## Srxn1 – Sulfiredoxin-1 in Rattus norvegicus

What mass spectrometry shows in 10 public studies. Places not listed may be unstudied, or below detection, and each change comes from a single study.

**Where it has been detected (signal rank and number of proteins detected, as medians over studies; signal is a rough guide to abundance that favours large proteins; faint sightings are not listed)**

- PC12 cells  #1200 of 3700 (2 studies, 1000 to 1400)
- primary hepatocytes  #1100 of 2200 (1 study)
- NR8383 cells  #2000 of 6000 (1 study)
- cultured neuronal cells  #3000 of 6300 (1 study)
- INS-1 cells  #2900 of 4600 (1 study)
- cardiomyocytes  #2800 of 4000 (1 study)
- spinal cord  #3600 of 6900 (2 studies, 3100 to 4200)

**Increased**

- angiotumoroids of primary rat breast tumor cells co-cultured with adipose-derived microvascular fragments in low-attachment culture vs spheroids of rat adipose-derived microvascular fragments grown in low-attachment culture; angiotumoroid (tumor cells plus microvascular fragments) vs microvascular fragment spheroid: 1.8-fold (n=4)
- rat alveolar macrophage NR8383 cells; iE-DAP (24 h) vs untreated: 1.5-fold (n=4)
- spinal cord of adult Sprague-Dawley rats; cryoapplication spinal cord injury site vs intact (15 h): 1.9-fold (n=2)